## APZ42_017596 (Isocitrate dehydrogenase), Daphnia magna [A0A164ZYQ2]

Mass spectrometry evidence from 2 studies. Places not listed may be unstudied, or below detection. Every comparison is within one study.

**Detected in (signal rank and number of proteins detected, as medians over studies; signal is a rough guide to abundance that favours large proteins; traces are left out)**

• whole body [no. 750 of 4400 (1 study)]
• gut [no. 1100 of 5000 (1 study)]
• whole organism [no. 990 of 2300 (1 study)]